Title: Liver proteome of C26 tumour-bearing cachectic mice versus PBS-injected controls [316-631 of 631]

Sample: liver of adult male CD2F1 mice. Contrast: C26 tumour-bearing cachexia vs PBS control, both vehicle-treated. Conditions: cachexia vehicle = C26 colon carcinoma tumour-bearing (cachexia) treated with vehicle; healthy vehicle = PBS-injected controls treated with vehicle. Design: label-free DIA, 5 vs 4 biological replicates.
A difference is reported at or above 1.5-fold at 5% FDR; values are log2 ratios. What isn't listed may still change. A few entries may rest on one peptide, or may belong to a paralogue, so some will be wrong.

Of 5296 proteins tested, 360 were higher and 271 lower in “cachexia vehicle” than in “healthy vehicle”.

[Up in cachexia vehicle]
RNA-binding protein 27 (Rbm27): +0.9, 5/5 agree, q=0.02; Tumor necrosis factor receptor superfamily member 1A (Tnfrsf1a): +0.9, 5/5 agree, q=0.003; Phospholipid scramblase 1 (Plscr1): +0.9, 5/5 agree, q=0.03; Proteasome subunit beta type-10 (Psmb10): +0.9, 5/5 agree, q=0.0007; UDP-glucuronosyltransferase 1-2 (Ugt1a2): +0.9, 5/5 agree, q=0.01; CD5 antigen-like (Cd5l): +0.9, 5/5 agree, q=0.009; Na(+)/dicarboxylate cotransporter 3 (Slc13a3): +0.9, 5/5 agree, q=0.005; TOX high mobility group box family member 4 (Tox4): +0.9, 5/5 agree, q=0.0005.
Lactosylceramide alpha-2,3-sialyltransferase (St3gal5): +0.9, 5/5 agree, q=0.0009; Cytochrome P450 2C38 (Cyp2c38): +0.9, 5/5 agree, q=0.0007; Ras-related protein Rab-17 (Rab17): +0.9, 5/5 agree, q=8e-06; Ataxin-7-like protein 3B (Atxn7l3b): +0.9, 5/5 agree, q=1e-05; Legumain (Lgmn): +0.9, 5/5 agree, q=6e-05; E3 ubiquitin-protein ligase NEDD4-like (Nedd4l): +0.9, 5/5 agree, q=0.001; Ras-related protein Rap-2b (Rap2b): +0.9, 5/5 agree, q=0.0009; N-acetyltaurine hydrolase (Pter): +0.9, 5/5 agree, q=0.0001.
Protein cordon-bleu (Cobl): +0.9, 5/5 agree, q=0.003; Serum amyloid A-4 protein (Saa4): +0.9, 5/5 agree, q=0.0001; Putative divalent cation/proton antiporter TMEM165 (Tmem165): +0.9, 5/5 agree, q=0.002; Myotubularin-related protein 12 (Mtmr12): +0.9, 4/4 agree, q=0.02; Interferon-induced transmembrane protein 3 (Ifitm3): +0.9, 5/5 agree, q=0.0005; Transforming acidic coiled-coil-containing protein 1 (Tacc1): +0.9, 5/5 agree, q=0.001; Glia maturation factor gamma (Gmfg): +0.9, 5/5 agree, q=0.003; H-2 class I histocompatibility antigen, L-D alpha chain (H2-L): +0.9, 5/5 agree, q=0.003.
Tetraspanin-4 (Tspan4): +0.9, 5/5 agree, q=8e-05; Mini-chromosome maintenance complex-binding protein (Mcmbp): +0.9, 5/5 agree, q=0.003; Serine/threonine-protein kinase VRK1 (Vrk1): +0.9, 5/5 agree, q=0.002; CMP-sialic acid transporter (Slc35a1): +0.9, 5/5 agree, q=0.002; Alpha-1,3-mannosyl-glycoprotein 2-beta-N-acetylglucosaminyltransferase (Mgat1): +0.9, 5/5 agree, q=0.001; Soluble calcium-activated nucleotidase 1 (Cant1): +0.9, 5/5 agree, q=0.01; Ectonucleotide pyrophosphatase/phosphodiesterase family member 3 (Enpp3): +0.8, 5/5 agree, q=0.008; Myristoylated alanine-rich C-kinase substrate (Marcks): +0.8, 5/5 agree, q=0.001.
N-terminal EF-hand calcium-binding protein 1 (Necab1): +0.8, 5/5 agree, q=0.01; Antiviral innate immune response effector IFIT1 (Ifit1): +0.8, 5/5 agree, q=0.003; Probable D-lactate dehydrogenase, mitochondrial (Ldhd): +0.8, 5/5 agree, q=1e-05; Ganglioside-induced differentiation-associated protein 2 (Gdap2): +0.8, 5/5 agree, q=0.0004; Polypeptide N-acetylgalactosaminyltransferase 2 (Galnt2): +0.8, 5/5 agree, q=0.0003; Immunoglobulin heavy constant gamma 2B (Ighg2b): +0.8, 5/5 agree, q=0.01; Prolow-density lipoprotein receptor-related protein 1 (Lrp1): +0.8, 5/5 agree, q=5e-05; Transcription factor ETV6 (Etv6): +0.8, 5/5 agree, q=0.01.
Protein S100-A11 (S100a11): +0.8, 5/5 agree, q=0.0002; GDP-fucose transporter 1 (Slc35c1): +0.8, 5/5 agree, q=0.0008; Alkaline phosphatase, tissue-nonspecific isozyme (Alpl): +0.8, 5/5 agree, q=0.003; C-reactive protein (Crp): +0.8, 5/5 agree, q=0.006; Plasma protease C1 inhibitor (Serping1): +0.8, 5/5 agree, q=0.0003; Mixed lineage kinase domain-like protein (Mlkl): +0.8, 5/5 agree, q=0.002; Prostaglandin G/H synthase 1 (Ptgs1): +0.8, 5/5 agree, q=0.0001; Adenosine 3'-phospho 5'-phosphosulfate transporter 1 (Slc35b2): +0.8, 5/5 agree, q=0.0007.
Lymphocyte antigen 6E (Ly6e): +0.8, 5/5 agree, q=0.006; Glycolipid transfer protein domain-containing protein 2 (Gltpd2): +0.8, 5/5 agree, q=0.0004; F-box only protein 6 (Fbxo6): +0.8, 5/5 agree, q=7e-05; 1-aminocyclopropane-1-carboxylate synthase-like protein 1 (Accs): +0.8, 5/5 agree, q=0.0007; ATP-dependent RNA helicase DHX58 (Dhx58): +0.8, 5/5 agree, q=0.008; CYFIP-related Rac1 interactor A (Cyria): +0.8, 5/5 agree, q=0.004; Bifunctional UDP-N-acetylglucosamine 2-epimerase/N-acetylmannosamine kinase (Gne): +0.8, 5/5 agree, q=5e-05; Uncharacterized protein KIAA2013 (Kiaa2013): +0.8, 5/5 agree, q=0.004.
Tetraspanin-9 (Tspan9): +0.8, 5/5 agree, q=0.002; Costars family protein ABRACL (Abracl): +0.8, 5/5 agree, q=6e-05; Hydroxymethylglutaryl-CoA synthase, cytoplasmic (Hmgcs1): +0.8, 5/5 agree, q=0.01; 2-oxo-4-hydroxy-4-carboxy-5-ureidoimidazoline decarboxylase (Urad): +0.8, 5/5 agree, q=0.0002; TBC1 domain family member 5 (Tbc1d5): +0.8, 5/5 agree, q=0.0001; Ceruloplasmin (Cp): +0.8, 5/5 agree, q=0.0003; Epidermal growth factor receptor (Egfr): +0.8, 5/5 agree, q=0.0001; Zinc finger CCCH domain-containing protein 13 (Zc3h13): +0.8, 5/5 agree, q=0.01.
Polypeptide N-acetylgalactosaminyltransferase 1 (Galnt1): +0.8, 5/5 agree, q=0.0008; ADP-ribosylation factor 2 (Arf2): +0.8, 5/5 agree, q=0.04; Microtubule-associated tumor suppressor 1 homolog (Mtus1): +0.8, 5/5 agree, q=2e-05; N-acetylneuraminate lyase (Npl): +0.8, 5/5 agree, q=0.0001; Calcium channel flower homolog (Cacfd1): +0.8, 5/5 agree, q=0.0006; Metal transporter CNNM3 (Cnnm3): +0.8, 5/5 agree, q=0.04; Coiled-coil domain-containing protein 9 (Ccdc9): +0.8, 5/5 agree, q=0.04; Transmembrane 9 superfamily member 4 (Tm9sf4): +0.8, 5/5 agree, q=0.0004.
GDNF family receptor alpha-1 (Gfra1): +0.8, 5/5 agree, q=0.01; Trimeric intracellular cation channel type B (Tmem38b): +0.8, 5/5 agree, q=3e-05; DnaJ homolog subfamily C member 12 (Dnajc12): +0.8, 5/5 agree, q=0.0005; Reticulocalbin-3 (Rcn3): +0.8, 5/5 agree, q=0.01; E3 ubiquitin-protein ligase RNF135 (Rnf135): +0.8, 5/5 agree, q=0.002; Complement C4-B (C4b): +0.7, 5/5 agree, q=0.0004; Single Ig IL-1-related receptor (Sigirr): +0.7, 5/5 agree, q=0.0002; SWI/SNF-related matrix-associated actin-dependent regulator of chromatin subfamily A member 4 (Smarca4): +0.7, 5/5 agree, q=0.002.
Transmembrane protein 87B (Tmem87b): +0.7, 5/5 agree, q=0.001; Endoplasmic reticulum mannosyl-oligosaccharide 1,2-alpha-mannosidase (Man1b1): +0.7, 5/5 agree, q=0.001; Rap guanine nucleotide exchange factor 5 (Rapgef5): +0.7, 5/5 agree, q=0.01; GATOR2 complex protein MIOS (Mios): +0.7, 5/5 agree, q=0.002; Aldose reductase-related protein 2 (Akr1b8): +0.7, 5/5 agree, q=0.002; Signal-transducing adaptor protein 2 (Stap2): +0.7, 5/5 agree, q=0.02; Eukaryotic translation initiation factor 4E-binding protein 1 (Eif4ebp1): +0.7, 5/5 agree, q=0.006; Tyrosine-protein kinase JAK1 (Jak1): +0.7, 5/5 agree, q=0.0004.
Transmembrane 9 superfamily member 2 (Tm9sf2): +0.7, 5/5 agree, q=0.0002; Inhibitor of Bruton tyrosine kinase (Ibtk): +0.7, 5/5 agree, q=0.002; Tapasin (Tapbp): +0.7, 5/5 agree, q=0.0005; Bis(monoacylglycero)phosphate synthase CLN5 (Cln5): +0.7, 5/5 agree, q=0.04; ATP-binding cassette sub-family C member 9 (Abcc9): +0.7, 5/5 agree, q=0.006; Proteasome subunit beta type-8 (Psmb8): +0.7, 5/5 agree, q=0.0003; Clusterin (Clu): +0.7, 5/5 agree, q=0.0002; Syndecan-4 (Sdc4): +0.7, 5/5 agree, q=0.007.
Retinol-binding protein 1 (Rbp1): +0.7, 5/5 agree, q=0.0003; Progranulin (Grn): +0.7, 5/5 agree, q=0.0001; Di-N-acetylchitobiase (Ctbs): +0.7, 5/5 agree, q=0.002; Peptidyl-prolyl cis-trans isomerase FKBP9 (Fkbp9): +0.7, 5/5 agree, q=0.01; Complement factor B (Cfb): +0.7, 5/5 agree, q=0.0002; Sphingomyelin phosphodiesterase (Smpd1): +0.7, 5/5 agree, q=0.007; Protein FAM25A (Fam25a): +0.7, 5/5 agree, q=0.01; Histone H3.1 (H3c1): +0.7, 5/5 agree, q=0.05.
Transmembrane protein 168 (Tmem168): +0.7, 5/5 agree, q=0.008; Stomatin (Stom): +0.7, 5/5 agree, q=0.0002; Platelet factor 4 (Pf4): +0.7, 5/5 agree, q=0.005; Beta-1,4 N-acetylgalactosaminyltransferase 1 (B4galnt1): +0.7, 5/5 agree, q=0.001; Zinc finger CCHC domain-containing protein 8 (Zcchc8): +0.7, 5/5 agree, q=0.05; Homeodomain-only protein (Hopx): +0.7, 5/5 agree, q=0.002; Transcription and mRNA export factor ENY2 (Eny2): +0.7, 5/5 agree, q=3e-05; EH domain-containing protein 4 (Ehd4): +0.7, 5/5 agree, q=0.0005.
Fatty acid-binding protein, brain (Fabp7): +0.7, 5/5 agree, q=0.02; NADPH oxidase 2 (Cybb): +0.7, 5/5 agree, q=0.007; Alpha-1,6-mannosyl-glycoprotein 2-beta-N-acetylglucosaminyltransferase (Mgat2): +0.7, 5/5 agree, q=0.0005; Pyridoxal-dependent decarboxylase domain-containing protein 1 (Pdxdc1): +0.7, 5/5 agree, q=0.0002; Golgin subfamily A member 3 (Golga3): +0.7, 5/5 agree, q=0.0009; Annexin A1 (Anxa1): +0.7, 5/5 agree, q=0.0003; G-protein coupled receptor-associated protein LMBRD2 (Lmbrd2): +0.7, 5/5 agree, q=0.02; C-type lectin domain family 4 member G (Clec4g): +0.7, 5/5 agree, q=0.0008.
Plastin-3 (Pls3): +0.7, 5/5 agree, q=5e-05; NHL repeat-containing protein 3 (Nhlrc3): +0.7, 5/5 agree, q=0.0003; CYFIP-related Rac1 interactor B (Cyrib): +0.7, 5/5 agree, q=0.0001; TBC domain-containing protein kinase-like protein (Tbck): +0.7, 5/5 agree, q=0.0007; E3 ubiquitin-protein ligase makorin-1 (Mkrn1): +0.7, 5/5 agree, q=0.03; BTB/POZ domain-containing protein KCTD12 (Kctd12): +0.7, 5/5 agree, q=0.001; RNA-binding protein 4 (Rbm4): +0.7, 5/5 agree, q=0.002; Interferon-induced protein 44 (Ifi44): +0.7, 5/5 agree, q=0.01.
Stimulated by retinoic acid gene 6 protein-like (Stra6l): +0.7, 5/5 agree, q=0.006; Coagulation factor IX (F9): +0.7, 5/5 agree, q=0.0001; Protein disulfide-isomerase A5 (Pdia5): +0.7, 5/5 agree, q=4e-05; Rho GDP-dissociation inhibitor 2 (Arhgdib): +0.7, 5/5 agree, q=0.0005; Guanine deaminase (Gda): +0.6, 5/5 agree, q=8e-05; Calumenin (Calu): +0.6, 5/5 agree, q=7e-05; Cell division cycle protein 16 homolog (Cdc16): +0.6, 5/5 agree, q=0.03; L-lactate dehydrogenase A chain (Ldha): +0.6, 5/5 agree, q=7e-05.
Protein-tyrosine sulfotransferase 2 (Tpst2): +0.6, 5/5 agree, q=0.03; Electrogenic sodium bicarbonate cotransporter 1 (Slc4a4): +0.6, 5/5 agree, q=0.001; Transmembrane protein 115 (Tmem115): +0.6, 5/5 agree, q=0.007; Nucleotide sugar transporter SLC35D2 (Slc35d2): +0.6, 5/5 agree, q=0.003; Galectin-3 (Lgals3): +0.6, 5/5 agree, q=0.0004; Glucose-6-phosphate 1-dehydrogenase X (G6pdx): +0.6, 5/5 agree, q=0.001; GDH/6PGL endoplasmic bifunctional protein (H6pd): +0.6, 5/5 agree, q=2e-05; von Willebrand factor A domain-containing protein 5A (Vwa5a): +0.6, 5/5 agree, q=1e-05.
ADP-ribosylation factor-like protein 15 (Arl15): +0.6, 5/5 agree, q=0.01; Fibronectin type III domain-containing protein 3B (Fndc3b): +0.6, 5/5 agree, q=0.004; Protein-associating with the carboxyl-terminal domain of ezrin (Scyl3): +0.6, 5/5 agree, q=0.002; GTPase IMAP family member GIMD1 (Gimd1): +0.6, 5/5 agree, q=0.01; Ras GTPase-activating-like protein IQGAP1 (Iqgap1): +0.6, 5/5 agree, q=0.0002; Monocarboxylate transporter 10 (Slc16a10): +0.6, 5/5 agree, q=0.004; Gamma-secretase subunit APH-1A (Aph1a): +0.6, 5/5 agree, q=0.02; Afadin (Afdn): +0.6, 5/5 agree, q=0.003.
Alpha-tocopherol transfer protein (Ttpa): +0.6, 5/5 agree, q=0.0001; Neurogenic locus notch homolog protein 2 (Notch2): +0.6, 5/5 agree, q=0.002; Brefeldin A-inhibited guanine nucleotide-exchange protein 2 (Arfgef2): +0.6, 5/5 agree, q=0.0001; Kinectin (Ktn1): +0.6, 5/5 agree, q=0.0001; Pre-B-cell leukemia transcription factor-interacting protein 1 (Pbxip1): +0.6, 5/5 agree, q=0.03; E3 ubiquitin-protein ligase TRIM21 (Trim21): +0.6, 5/5 agree, q=0.005; Hyaluronidase-1 (Hyal1): +0.6, 5/5 agree, q=0.05; Serine palmitoyltransferase 1 (Sptlc1): +0.6, 5/5 agree, q=0.0002.
Dipeptidyl peptidase 9 (Dpp9): +0.6, 5/5 agree, q=0.0003; Protein OS-9 (Os9): +0.6, 5/5 agree, q=0.0004; WD repeat domain phosphoinositide-interacting protein 1 (Wipi1): +0.6, 5/5 agree, q=0.01; N-acylethanolamine-hydrolyzing acid amidase (Naaa): +0.6, 5/5 agree, q=0.01; Ezrin (Ezr): +0.6, 5/5 agree, q=0.007; Pumilio homolog 2 (Pum2): +0.6, 5/5 agree, q=0.05; Plasminogen (Plg): +0.6, 5/5 agree, q=9e-05; Podocalyxin (Podxl): +0.6, 5/5 agree, q=0.05.
TBC1 domain family member 22A (Tbc1d22a): +0.6, 5/5 agree, q=0.004; Galactosylgalactosylxylosylprotein 3-beta-glucuronosyltransferase 3 (B3gat3): +0.6, 5/5 agree, q=0.03; Major vault protein (Mvp): +0.6, 5/5 agree, q=0.003; Insulin-like growth factor-binding protein 7 (Igfbp7): +0.6, 5/5 agree, q=0.03; Pleckstrin homology-like domain family A member 1 (Phlda1): +0.6, 5/5 agree, q=0.02; Plasmalemma vesicle-associated protein (Plvap): +0.6, 5/5 agree, q=0.0005; Katanin p80 WD40 repeat-containing subunit B1 (Katnb1): +0.6, 5/5 agree, q=0.001; Complement C5 (C5): +0.6, 5/5 agree, q=0.0001.
Nucleoporin NUP188 (Nup188): +0.6, 5/5 agree, q=0.006; Bifunctional heparan sulfate N-deacetylase/N-sulfotransferase 1 (Ndst1): +0.6, 5/5 agree, q=0.0007; Heparan sulfate 2-O-sulfotransferase 1 (Hs2st1): +0.6, 5/5 agree, q=0.01; Vesicle transport through interaction with t-SNAREs homolog 1A (Vti1a): +0.6, 5/5 agree, q=0.003; Sialoadhesin (Siglec1): +0.6, 5/5 agree, q=0.009; Signal transducer and transcription activator 6 (Stat6): +0.6, 5/5 agree, q=0.009; Glutathione hydrolase 5 proenzyme (Ggt5): +0.6, 5/5 agree, q=0.0001; Cysteine and glycine-rich protein 3 (Csrp3): +0.6, 5/5 agree, q=0.0007.
Biogenesis of lysosome-related organelles complex 1 subunit 3 (Bloc1s3): +0.6, 5/5 agree, q=0.03.

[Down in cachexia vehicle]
Heat shock protein beta-1 (Hspb1): -0.8, 5/5 agree, q=0.008; 2-methoxy-6-polyprenyl-1,4-benzoquinol methylase, mitochondrial (Coq5): -0.8, 5/5 agree, q=0.0002; ATP synthase F(0) complex subunit C2, mitochondrial (Atp5mc2/Atp5mc3/Atp5mc1): -0.8, 5/5 agree, q=0.02; Glycine N-acyltransferase-like protein Keg1 (Keg1): -0.8, 5/5 agree, q=0.0002; Very long chain fatty acid elongase 2 (Elovl2): -0.8, 5/5 agree, q=3e-05; E3 ubiquitin-protein ligase RNF5 (Rnf5): -0.8, 4/4 agree, q=0.01; ATP-binding cassette sub-family C member 3 (Abcc3): -0.8, 5/5 agree, q=0.0007; Pyrethroid hydrolase Ces2a (Ces2a): -0.8, 5/5 agree, q=0.001; Paralemmin-1 (Palm): -0.8, 3/3 agree, q=0.01; Peroxisomal membrane protein PMP34 (Slc25a17): -0.8, 5/5 agree, q=0.0009; Acyl-CoA 6-desaturase (Fads2): -0.8, 5/5 agree, q=0.006; Homer protein homolog 2 (Homer2): -0.8, 5/5 agree, q=0.005; Cohesin subunit SA-1 (Stag1): -0.8, 5/5 agree, q=0.01; Cytochrome P450 2B10 (Cyp2b10): -0.8, 5/5 agree, q=0.001; Cytochrome P450 2C37 (Cyp2c37): -0.8, 5/5 agree, q=0.002; Peroxisome biogenesis factor 10 (Pex10): -0.8, 5/5 agree, q=0.0009; Ubiquinol-cytochrome c reductase complex assembly factor 2 (Uqcc2): -0.8, 4/4 agree, q=0.001; G-rich sequence factor 1 (Grsf1): -0.8, 5/5 agree, q=0.0001; Carboxylesterase 1C (Ces1c): -0.8, 5/5 agree, q=0.0008; Glutathione S-transferase Mu 3 (Gstm3): -0.8, 5/5 agree, q=0.03; Peroxisome assembly protein 26 (Pex26): -0.8, 5/5 agree, q=0.003; Lon protease homolog 2, peroxisomal (Lonp2): -0.8, 5/5 agree, q=0.002; Cytochrome P450 2D11 (Cyp2d11): -0.8, 5/5 agree, q=2e-05; Complex I intermediate-associated protein 30, mitochondrial (Ndufaf1): -0.8, 5/5 agree, q=0.0001; Dihydroxyacetone phosphate acyltransferase (Gnpat): -0.8, 5/5 agree, q=0.002; ORM1-like protein 3 (Ormdl3): -0.8, 5/5 agree, q=0.002; Monoacylglycerol lipase ABHD6 (Abhd6): -0.8, 5/5 agree, q=0.0003; Diacylglycerol O-acyltransferase 2 (Dgat2): -0.8, 3/3 agree, q=0.0002.
Cytochrome b5 type B (Cyb5b): -0.8, 5/5 agree, q=0.0001; Glutamate--cysteine ligase catalytic subunit (Gclc): -0.8, 5/5 agree, q=0.0004; Low-density lipoprotein receptor (Ldlr): -0.8, 5/5 agree, q=0.0003; Protein CREG1 (Creg1): -0.8, 5/5 agree, q=0.0002; Cytochrome c oxidase subunit 7B, mitochondrial (Cox7b): -0.8, 5/5 agree, q=0.001; HIG1 domain family member 1A, mitochondrial (Higd1a): -0.8, 5/5 agree, q=0.006; BCL2/adenovirus E1B 19 kDa protein-interacting protein 3-like (Bnip3l): -0.8, 5/5 agree, q=0.004; Caspase recruitment domain-containing protein 19 (Card19): -0.8, 5/5 agree, q=0.02; Acyl-coenzyme A diphosphatase FITM2 (Fitm2): -0.8, 5/5 agree, q=0.0002; 3 beta-hydroxysteroid dehydrogenase/Delta 5-->4-isomerase type 2 (Hsd3b2): -0.8, 5/5 agree, q=0.04; Inositol 1,4,5-trisphosphate-gated calcium channel ITPR3 (Itpr3): -0.8, 5/5 agree, q=0.02; CCHC-type zinc finger nucleic acid binding protein (Cnbp): -0.7, 5/5 agree, q=0.0003; ADP-ribosyl cyclase/cyclic ADP-ribose hydrolase 2 (Bst1): -0.7, 4/4 agree, q=0.03; Peroxisomal multifunctional enzyme type 2 (Hsd17b4): -0.7, 5/5 agree, q=0.002; CMRF35-like molecule 9 (Cd300lg): -0.7, 5/5 agree, q=0.003; Histidine--tRNA ligase, mitochondrial (Hars2): -0.7, 5/5 agree, q=0.0005; Solute carrier family 2, facilitated glucose transporter member 1 (Slc2a1): -0.7, 5/5 agree, q=0.02; Alpha-1-antitrypsin 1-4 (Serpina1d): -0.7, 5/5 agree, q=0.004; 3-hydroxyisobutyrate dehydrogenase, mitochondrial (Hibadh): -0.7, 5/5 agree, q=3e-05; Transmembrane protein 41B (Tmem41b): -0.7, 5/5 agree, q=0.01; Protein disulfide isomerase Creld1 (Creld1): -0.7, 5/5 agree, q=0.0005; Glycogen phosphorylase, liver form (Pygl): -0.7, 5/5 agree, q=0.0002; Liver carboxylesterase 1 (Ces1): -0.7, 5/5 agree, q=0.01; Carnitine O-acetyltransferase (Crat): -0.7, 5/5 agree, q=0.0004; Peroxisomal coenzyme A diphosphatase NUDT7 (Nudt7): -0.7, 5/5 agree, q=0.003; Argininosuccinate synthase (Ass1): -0.7, 5/5 agree, q=0.0003; Arylacetamide deacetylase (Aadac): -0.7, 5/5 agree, q=0.0003; Ganglioside GM2 activator (Gm2a): -0.7, 5/5 agree, q=0.0001.
Transmembrane protein 135 (Tmem135): -0.7, 5/5 agree, q=0.002; Glutathione S-transferase theta-2 (Gstt2): -0.7, 5/5 agree, q=0.0002; UDP-glucuronosyltransferase 2A3 (Ugt2a3): -0.7, 5/5 agree, q=0.0003; UDP-glucuronosyltransferase 3A1 (Ugt3a1): -0.7, 5/5 agree, q=0.0005; Glutamyl-tRNA(Gln) amidotransferase subunit B, mitochondrial (Gatb): -0.7, 5/5 agree, q=0.03; Receptor expression-enhancing protein 6 (Reep6): -0.7, 5/5 agree, q=0.0009; Ubiquinone biosynthesis protein COQ9, mitochondrial (Coq9): -0.7, 5/5 agree, q=7e-05; Transmembrane protein 33 (Tmem33): -0.7, 5/5 agree, q=0.0009; Mitochondrial import receptor subunit TOM7 homolog (Tomm7): -0.7, 5/5 agree, q=0.0002; Leukemia inhibitory factor receptor (Lifr): -0.7, 5/5 agree, q=0.004; Fatty acid-binding protein, intestinal (Fabp2): -0.7, 5/5 agree, q=0.004; Glutathione S-transferase Mu 6 (Gstm6): -0.7, 5/5 agree, q=0.01; Carboxylesterase 3B (Ces3b): -0.7, 5/5 agree, q=0.002; WW domain-containing oxidoreductase (Wwox): -0.7, 5/5 agree, q=0.03; 1-acyl-sn-glycerol-3-phosphate acyltransferase epsilon (Agpat5): -0.7, 4/4 agree, q=0.03; Putative adenosylhomocysteinase 3 (Ahcyl2): -0.7, 5/5 agree, q=0.002; Estradiol 17 beta-dehydrogenase 5 (Akr1c6): -0.7, 5/5 agree, q=0.0006; Dehydrogenase/reductase SDR family member 6 (Bdh2): -0.7, 5/5 agree, q=0.01; Acetyl-CoA acetyltransferase, mitochondrial (Acat1): -0.7, 5/5 agree, q=0.0001; Solute carrier organic anion transporter family member 1A4 (Slco1a4): -0.7, 5/5 agree, q=0.007; Dehydrogenase/reductase SDR family member 4 (Dhrs4): -0.7, 5/5 agree, q=0.0004; Heat shock 70 kDa protein 12A (Hspa12a): -0.7, 4/4 agree, q=0.03; Cytochrome b5 (Cyb5a): -0.7, 5/5 agree, q=0.0005; Large ribosomal subunit protein mL63 (Mrpl57): -0.7, 5/5 agree, q=0.02; Acyl-CoA dehydrogenase family member 10 (Acad10): -0.7, 5/5 agree, q=0.0001; Ribonucleoside-diphosphate reductase large subunit (Rrm1): -0.7, 5/5 agree, q=0.02; Nucleolar and coiled-body phosphoprotein 1 (Nolc1): -0.7, 5/5 agree, q=0.0002; Tudor domain-containing protein 3 (Tdrd3): -0.7, 5/5 agree, q=0.002.
Solute carrier organic anion transporter family member 2B1 (Slco2b1): -0.7, 5/5 agree, q=0.002; Protein phosphatase PTC7 homolog (Pptc7): -0.6, 5/5 agree, q=0.02; Ester hydrolase C11orf54 homolog (Q91V76): -0.6, 5/5 agree, q=0.0002; Cytospin-A (Specc1l): -0.6, 5/5 agree, q=0.02; Alpha- and gamma-adaptin-binding protein p34 (Aagab): -0.6, 5/5 agree, q=0.004; Transmembrane protein 150A (Tmem150a): -0.6, 5/5 agree, q=0.001; Band 4.1-like protein 5 (Epb41l5): -0.6, 5/5 agree, q=0.0004; Lethal(2) giant larvae protein homolog 1 (Llgl1): -0.6, 5/5 agree, q=3e-05; Hydroxyacylglutathione hydrolase, mitochondrial (Hagh): -0.6, 5/5 agree, q=0.0001; Small ribosomal subunit protein bS18m (Mrps18c): -0.6, 5/5 agree, q=0.002; NADH dehydrogenase [ubiquinone] 1 beta subcomplex subunit 2, mitochondrial (Ndufb2): -0.6, 5/5 agree, q=0.0005; Glutaminase liver isoform, mitochondrial (Gls2): -0.6, 5/5 agree, q=0.002; AN1-type zinc finger protein 6 (Zfand6): -0.6, 5/5 agree, q=0.003; Kynurenine/alpha-aminoadipate aminotransferase, mitochondrial (Aadat): -0.6, 5/5 agree, q=0.0004; Protein FAM107B (Fam107b): -0.6, 5/5 agree, q=0.0007; Mitochondrial fission process protein 1 (Mtfp1): -0.6, 5/5 agree, q=0.0006; Insulin-induced gene 2 protein (Insig2): -0.6, 5/5 agree, q=0.02; ATP synthase F(0) complex subunit a (Mtatp6): -0.6, 5/5 agree, q=0.0004; NADPH-dependent 3-demethoxyubiquinone 3-hydroxylase, mitochondrial (Coq7): -0.6, 5/5 agree, q=0.0005; Methylmalonic aciduria type A homolog, mitochondrial (Mmaa): -0.6, 5/5 agree, q=0.0003; Cytochrome P450 2A12 (Cyp2a12): -0.6, 5/5 agree, q=0.0005; Disheveled-associated activator of morphogenesis 1 (Daam1): -0.6, 5/5 agree, q=0.005; Sorbitol dehydrogenase (Sord): -0.6, 5/5 agree, q=0.0003; Serum paraoxonase/arylesterase 1 (Pon1): -0.6, 5/5 agree, q=0.0007; Sulfotransferase 1B1 (Sult1b1): -0.6, 5/5 agree, q=0.0002; LLGL scribble cell polarity complex component 2 (Llgl2): -0.6, 5/5 agree, q=0.002; Acyl-coenzyme A thioesterase 8 (Acot8): -0.6, 5/5 agree, q=0.004; Pirin (Pir): -0.6, 5/5 agree, q=0.0007.
ADP-ribosylation factor-like protein 6-interacting protein 1 (Arl6ip1): -0.6, 5/5 agree, q=0.006; Large ribosomal subunit protein bL34m (Mrpl34): -0.6, 5/5 agree, q=0.01; Peroxisomal membrane protein PEX16 (Pex16): -0.6, 5/5 agree, q=0.006; GPN-loop GTPase 1 (Gpn1): -0.6, 5/5 agree, q=0.006; Evolutionarily conserved signaling intermediate in Toll pathway, mitochondrial (Ecsit): -0.6, 5/5 agree, q=0.0001; SEC14-like protein 2 (Sec14l2): -0.6, 5/5 agree, q=0.0004; Peroxisomal sarcosine oxidase (Pipox): -0.6, 5/5 agree, q=0.006; Lipoyl synthase, mitochondrial (Lias): -0.6, 5/5 agree, q=0.002; Dynein axonemal assembly factor 5 (Dnaaf5): -0.6, 5/5 agree, q=0.0005; Glucose-6-phosphatase catalytic subunit 1 (G6pc1): -0.6, 5/5 agree, q=0.0006; OCIA domain-containing protein 2 (Ociad2): -0.6, 5/5 agree, q=0.004; Ferritin light chain 1 (Ftl1): -0.6, 5/5 agree, q=0.03; Growth factor receptor-bound protein 14 (Grb14): -0.6, 5/5 agree, q=0.0001; Complex III assembly factor LYRM7 (Lyrm7): -0.6, 5/5 agree, q=0.001; Proteasome subunit beta type-5 (Psmb5): -0.6, 5/5 agree, q=0.001; Phenazine biosynthesis-like domain-containing protein 2 (Pbld2): -0.6, 5/5 agree, q=0.002; Adenylate kinase 2, mitochondrial (Ak2): -0.6, 5/5 agree, q=0.0002; G protein-regulated inducer of neurite outgrowth 3 (Gprin3): -0.6, 5/5 agree, q=0.001; Protein PET117 homolog, mitochondrial (Pet117): -0.6, 5/5 agree, q=0.01.